Scamp4 Secretory carrier-associated membrane protein 4, Mus musculus

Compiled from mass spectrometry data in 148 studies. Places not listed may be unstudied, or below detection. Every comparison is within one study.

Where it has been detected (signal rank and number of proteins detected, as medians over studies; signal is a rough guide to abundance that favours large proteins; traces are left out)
- hypothalamus  no. 900 of 7100 (3 studies, 830 to 2200)
- dentate gyrus  no. 1100 of 4700 (1 study)
- spinal cord stem cell cultures  no. 1700 of 7700 (1 study)
- microglia  no. 1500 of 6000 (3 studies, 1200 to 3000)
- late 2-cell embryo  no. 1400 of 5200 (2 studies, 1200 to 1700)
- MII oocytes  no. 1500 of 5200 (2 studies, 1200 to 1800)
- late 1-cell embryo  no. 1600 of 5200 (2 studies, 1200 to 2100)
- striatum  no. 2000 of 7800 (3 studies, 1600 to 6100)
- gonadal white adipocytes  no. 2200 of 7600 (1 study)
- hippocampus  no. 1900 of 5800 (10 studies, middle half 1300 to 3500)
- embryonic fibroblasts  no. 2200 of 6800 (9 studies, middle half 2100 to 2400)
- pancreatic islets  no. 2600 of 8400 (3 studies, 1800 to 3800)
- IMG microglial cells  no. 2500 of 7700 (2 studies, 2200 to 2900)
- oocytes  no. 1800 of 3800 (4 studies, 1300 to 2800)
- sciatic nerve  no. 2500 of 7000 (3 studies, 2000 to 2700)
- subcutaneous white adipose tissue  no. 2400 of 6900 (2 studies, 1900 to 3000)
- lens  no. 1700 of 3200 (1 study)
- kidney  no. 2600 of 7400 (5 studies, 1600 to 3500)
- bone marrow-derived macrophages  no. 2600 of 6300 (4 studies, 1700 to 3900)
- pancreatic cancer cells  no. 2800 of 7100 (1 study)
- gastric epithelial cells  no. 2200 of 4400 (1 study)
- C2C12 cells  no. 2600 of 6100 (2 studies, 1500 to 3800)
- spleen  no. 3100 of 8600 (3 studies, 2100 to 4100)
- tenocytes  no. 2700 of 6200 (1 study)
- epididymal white adipose tissue  no. 2800 of 6700 (2 studies, 2700 to 3000)
- hematopoietic progenitor cells  no. 2800 of 6600 (1 study)
- ovary  no. 3200 of 7900 (1 study)
- brain  no. 3100 of 6900 (13 studies, middle half 2200 to 4100)
- fibroblasts  no. 3300 of 7900 (1 study)
- CD4+ T cells  no. 3200 of 7100 (5 studies, 2700 to 4400)
- glomerular endothelial cells  no. 2400 of 4000 (1 study)
- kidney tubules  no. 3000 of 6100 (2 studies, 2500 to 3400)
- testis  no. 3500 of 8400 (1 study)
- embryonic stem cells  no. 3100 of 6800 (5 studies, 1900 to 4500)
- skin fibroblasts  no. 2800 of 5400 (1 study)
- liver  no. 3100 of 6200 (20 studies, middle half 2500 to 3600)
- full-grown oocytes  no. 2300 of 3400 (1 study)
- left ventricle  no. 2800 of 5000 (2 studies, 2300 to 3300)
- BV-2 cells  no. 3400 of 7100 (2 studies, 2600 to 4100)
- sublingual gland  no. 2600 of 3900 (1 study)
- heart  no. 3200 of 6000 (2 studies, 2500 to 4000)
- cultured microglia  no. 3500 of 7000 (1 study)
- muscle stem cells  no. 3200 of 5900 (2 studies, 2100 to 4400)
- cerebral cortex  no. 3500 of 6800 (6 studies, 1100 to 5500)
- neuroblastoma tumor  no. 4000 of 8200 (2 studies, 3600 to 4500)
- lung  no. 4300 of 8400 (3 studies, 3500 to 4500)
- CD8+ T cells  no. 4000 of 7100 (6 studies, 2600 to 5300)
- NIH-3T3 cells  no. 3300 of 4900 (1 study)
- T cells  no. 3900 of 6800 (2 studies, 3700 to 4200)
- lung tumor  no. 3700 of 5500 (1 study)
- CGR8 cells  no. 4100 of 6000 (1 study)
- brain endothelial cells  no. 4600 of 7200 (1 study)
- thalamus  no. 5900 of 8800 (1 study)

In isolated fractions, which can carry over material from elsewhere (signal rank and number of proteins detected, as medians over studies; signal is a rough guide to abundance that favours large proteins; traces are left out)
- hippocampus, synaptosomes  no. 1200 of 6600 (2 studies, 810 to 1500)
- E0771 LM2 cells, plasma membrane  no. 970 of 3300 (1 study)
- brain microvessels, microvascular fragments  no. 1600 of 9100 (1 study)
- bone marrow, membranes  no. 1600 of 8900 (1 study)
- striatum, synaptosomes  no. 1700 of 7800 (1 study)
- cerebral cortex, synaptosomes  no. 2300 of 8100 (1 study)
- hippocampus, cytosol  no. 2300 of 7800 (1 study)

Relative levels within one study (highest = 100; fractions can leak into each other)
- brain 100, kidney 75, liver 40
- dorsal spinal cord 100, paw skin 27
- fractions of neural stem cells: nucleus 100, whole 47, cytosol 34
- fractions of 4T1 cells: 2800 g pellet 100, large extracellular vesicles 47, blebbisomes 42, small extracellular vesicles 32, down to motile vesicles 4

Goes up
- single pre-implantation mouse embryos; mTOR inhibitor (5 days) vs normal E4.5: 1.7× (n=4)
- brain of C57BL/6J mice; 4 weeks vs 1 week of age: 2.5× (n=9)
- EpCAM+ colonic epithelial cells sorted from distal colon of C57BL/6 mice; wild-type C. rodentium-attached cells (6 dpi) vs uninfected: 1.4× (n=3)
- EpCAM+ colonic epithelial cells sorted from distal colon of C57BL/6 mice; CRM12 C. rodentium-attached cells (6 dpi) vs uninfected: 1.3× (n=3)
- mouse embryonic fibroblasts and early iPSC colonies during reprogramming with Yamanaka factors; CYLD-deficient vs wild-type, day 3 of reprogramming: 2× (n=3)
- distant normal liver tissue of mice with hepatocellular carcinoma; HCC recurrence vs no recurrence: 2.3× (n=7)
- oocytes isolated from mouse ovaries; postnatal day 15 vs day 10: 2.1× (n=6)
- murine T cells; hypoxia vs normoxia, wild type: 1.5× (n=4)

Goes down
- primary B cells from mouse lymph nodes; activated vs naive: quantified only in Naive (n=3)
- B cells purified from lymph nodes of adult C57BL/6 mice; anti-IgM (40 h) vs naive: 1.7× (n=3)
- B cells purified from lymph nodes of adult C57BL/6 mice; anti-IgM + anti-CD40 (40 h) vs naive: 1.8× (n=3)
- B cells purified from lymph nodes of adult C57BL/6 mice; anti-IgM + anti-CD40 + IL-4 (40 h) vs naive: 1.6× (n=3)
- B cells purified from lymph nodes of adult C57BL/6 mice; anti-IgM + IL-4 (40 h) vs naive: 1.8× (n=3)
- whole lenses of postnatal day 30 C57BL/6J mice vs whole lenses of postnatal day 1 C57BL/6J mice; postnatal day 30 vs postnatal day 1, wild type: 1.7× (n=3)
- mouse oocytes and preimplantation embryos; morula vs 8-cell embryo: 1.6× (n=3)
- subcutaneous white adipose tissue of adult male C57BL/6 mice; high-fat diet in low responders vs control diet: 2.1× (n=5)

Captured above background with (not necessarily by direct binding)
- streptavidin pull-downs of biotinylated proteins from isolated cortical blood vessels of adult mice with astrocyte-specific AAV expression; astrocyte TurboID endfoot pull-down vs tdTomato control pull-down, both PBS-injected: 3.2× (n=3)
- streptavidin pull-downs of biotinylated proteins from isolated cortical blood vessels of adult mice with astrocyte-specific AAV expression; astrocyte TurboID endfoot pull-down vs tdTomato control pull-down, both LPS-injected: quantified only in TurboID LPS (n=3)
- biotinylated proteins captured from hippocampal CA1 pyramidal neurons of mice; PSD95 intrabody-TurboID vs control TurboID: 2.5× (n=4)
- probe-labelled protein pull-downs from mouse PDA530 Met pancreatic cancer cells overexpressing ZDHHC20; ZDHHC20 Y181G vs wild-type ZDHHC20, both with C18-Bz palmitate probe: quantified only in Y181G ZDHHC20 (n=4)

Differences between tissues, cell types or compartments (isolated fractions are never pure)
- extracellular vesicles from mouse 4T1 breast cancer cells; MoVes vs small EVs: 5.9× lower (n=3)
- extracellular vesicles from mouse 4T1 breast cancer cells; MoVes vs large EVs: 12× lower (n=3)
- Mus musculus; Lgr5-high cells vs Lgr5-low cells: 2.9× higher (n=12)
- Mus musculus; liver vs brain: 2.5× lower (n=2)
- Mus musculus; mesangial cells vs endothelial cells: 1.7× lower (n=5)
- mouse neural stem cells; nucleus vs whole cell input: 2.1× higher (n=4)
- mouse neural stem cells; nucleus vs cytosol: 2.9× higher (n=4)
- Mus musculus T-cell blasts; TIS vs parental cell lysate: quantified only in CD4 TIS (n=3)
- Mus musculus T-cell blasts; exosomes vs parental cell lysate: quantified only in CD8 exosomes (n=3)